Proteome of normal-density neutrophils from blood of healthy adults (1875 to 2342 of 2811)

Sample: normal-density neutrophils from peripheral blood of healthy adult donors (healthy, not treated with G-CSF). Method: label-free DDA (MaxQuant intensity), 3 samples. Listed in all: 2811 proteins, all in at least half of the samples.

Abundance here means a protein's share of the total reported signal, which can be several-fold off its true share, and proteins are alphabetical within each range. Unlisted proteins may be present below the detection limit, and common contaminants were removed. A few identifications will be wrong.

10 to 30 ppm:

ACADS
ACBD3
ACSL3
ACSS2
ACTR10
ADA2
ADPRS
AGTPBP1
AIMP1
AIP
AKAP13
AKT2
ALDH6A1
ARHGEF18
ARHGEF7
ARID3A
ARL11
ARMC8
ARMH3
ATE1
ATL2
ATP8B4
ATXN3
BACC1
BCL2L13
BICD2
BLOC1S1
BOLA2
BPNT1
BRAF/RAF1
BRCC3
BRIX1
BUD31
CAMKK2
CCDC197
CCDC22
CCDC47
CCPG1
CD300LF
CDC5L
CDK5
CDKN2AIP
CEBPB
CEMIP2
CES1
CHID1
CHORDC1
CISD2
CMAS
CNBP
CNOT1
CNPY2
COLGALT1
COMMD1
COMMD2
COMMD3
COMMD4
COPS2
COPS8
COX6C
CPSF6
CRYBG1
CSNK2A2
CTNNBL1
CUL1
CXorf38
CYLD
DARS2
DCXR
DENND3
DIABLO
DNAJC5
DPP9
DRAP1
DRG1
DRG2
DYNLRB1/DYNLRB2
EFL1
EHBP1L1
EIF3H
EMC1
EML3
ETFB
FBXO6
FCGR2A
FKBP4
FKBP8
FLNB
FPGT
FRYL
G3BP1
GABARAPL2
GALE
GBA1
GBP2
GCLC
GDAP2
GFPT1
GLRX3
GMFB
GNG5
GOLGA3
GPX4
GSPT1/GSPT2
HACD4
HDAC2
HDAC6
HDGFL2
HECTD3
HIDE1
HINT3
HMGCL
HS1BP3
HTATSF1
IAH1
IDH3A
IFI30
IKBKB
IKBKG
IKZF1
IPO9
ISG20
ITPR2
JAML
KIF13A
LCMT1
LEPROT
LPCAT1
LRRC57
LSM1
LUC7L3
LYST
M0QYT0 – RRM domain-containing protein
MANBA
MAP3K2/MAP3K3
MAP4K4
MAVS
MBNL1
MCM3
MCMBP
MGLL
MIA2
MICU1
MICU2
MPI
MRI1
MTDH
MTMR3
MYCBP
MYG1
MYH16
NAA15
NAE1
NAPG
NAT1
NAXE
NCAPD2
NDUFB10
NDUFB4
NDUFB8
NDUFS2
NEDD4
NIF3L1
NMNAT1
NPL
NPLOC4
NUBP2
NUDCD2
NUDT16
NUDT3
NUP107
NUP133
NUP214
NUP85
NXF1
OPLAH
OSBP
OTULIN
OXER1
OXR1
PARP14
PBDC1
PCNP
PDCD4
PEPD
PEX11B
PFDN2
PGGT1B
PIGT
PIK3CB
PIK3CG
PIN1
PIP4P1
PLAA
PLEKHF2
PLRG1
PNKP
PNPO
POGLUT3
POLR2B
PPM1G
PPP1CC
PPP1R9B
PPP4C
PPP5C
PRPF6
PRPSAP2
PSMD10
PUF60
PUS1
RAB37
RAB3GAP2
RAB9A
RABL6
RAC3
RALA
RALGAPA2
RANBP3
RAP1GDS1
RBBP7
RBM12
RBM14
RBM39
RDX
RHOT1
RMDN1
RNASEL
RPA2
RPL11
RPL19
RPL21
RPL23A
RPL24
RPL26L1/RPL26
RPL28
RPL35
RPL38
RPLP1
RPS24
RPS5
RRM2B
SAMD9
SAMD9L
SDR39U1
SEC16A
SEC24B
SEC61A1
SEC61B
SELENOF
SEMA4A
SEPHS1
SEPTIN2
SERBP1
SF3B4
SGTA
SH3GLB2
SIRT2
SLC27A3
SMARCA2/SMARCA4
SMARCE1
SMS
SNF8
SNRPG/SNRPGP15
SPNS1
SPNS3
SRA1
SRGAP2/SRGAP2B/SRGAP2C
SRM
SRPK1
SRSF11
SRSF9
STOML2
SUMO1
SUPT16H
SUPT6H
TBC1D15
TCEAL3
THOC2
THOP1
TLR8
TM9SF2
TM9SF3
TMED4
TNFRSF1A
TOMM70
TP53I3
TP53RK
TRADD
TRAPPC11
TRAPPC5
TRAPPC9
TRIOBP
TRIP12
TRPV2
TSC22D4
TUBG1/TUBG2
TYROBP
UBE3C
UBQLN2
UBTF
UCHL5
UFD1
UPP1
UQCR10
UQCRB
UQCRH
VAMP7
VIPAS39
VPS33B
VPS36
VPS51
WDFY3
WDFY4
WDR82
XPO6
XRN2
YKT6
ZC3H4
ZFP91
ZNF512

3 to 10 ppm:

ABHD10
ACO1
ALG5
APIP
APP
ASRGL1
ATM
ATP2B4/ATP2B1
ATP5PF
ATP6V1D
BIRC6
BOD1L1
BORCS5
BORCS6
C1QBP
CDC40
CDS2
CERT1
CIAO1
CIAO2A
CLASP2
CLPB
COMMD6
CSF2RA
CSGALNACT2
CSNK1A1/CSNK1A1L
CUL4A
DDAH2
DGAT1
DHX38
DPY30
EGLN1
EHD4
EIF1
EIF2B1
EIF3J
EIF4E3
EMC2
EP300
ERBIN
EXOC6
EXOC8
FAM114A2
FGD4
FHIP2A
FHL3
FUCA2
FXR1
GALNT2
GATD3
GGA3
GGPS1
GMDS
GOLGA2
GOLPH3
GPCPD1
GUK1
HEATR5B
HGSNAT
HM13
HSPH1
IL17RA
INTS4
LMBRD1
LNPEP
MACF1
MEGF9
MEN1
MPC2
MTMR14
MTOR
MYD88
NAA10
NAGA
NDUFA9
NDUFV1
NECAP2
NEK7
NRBF2
NRDC
NUDT2
NUP160
NUP88
OGT
OPA1
PELO
PHF5A
PHOSPHO1
PIP4K2C
PPID
PPM1H
PPP1R21
PRDX4
PRMT1
PRP4K
PRPF3
PRPF31
PRRC1
PSD4
PSME3
PXK
QKI
RAB3GAP1
RABGAP1
RABGGTA
RAE1
RBM26
RBM3
RGS3
RNF149
RPL8
SAMM50
SART1
SCYL2
SDF2L1
SHMT2
SKIC3
SLC35A4
SLCO4C1
SMARCD2
SMIM24
SNX17
SOS2
SUPT5H
TACC3
TBC1D9B
TBL1XR1/TBL1X
TCERG1
TESC
TMBIM1
TMC8
TOR2A
TRAPPC12
TRAPPC8
TRIR
UMPS
USP39
USP47
VAV3
VCPIP1
VPS13A
VPS39
VPS53
WASHC2A
WDR26
WDR37
XRCC4
ZFYVE16